## Cricetulus griseus Ppt1 (Palmitoyl-protein thioesterase 1)

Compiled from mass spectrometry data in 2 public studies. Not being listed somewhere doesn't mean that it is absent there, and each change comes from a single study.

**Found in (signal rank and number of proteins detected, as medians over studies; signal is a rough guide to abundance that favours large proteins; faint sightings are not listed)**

- CHO-K1 cells	#1500 of 5500 (1 study)
- CHO-K1GS cells	#2200 of 4700 (1 study)

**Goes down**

- stationary phase (168 h) vs exponential growth phase (96 h) [non-antibody-producing CHO-K1GS cells grown in shake-flask culture]: 2.6-fold (n=4)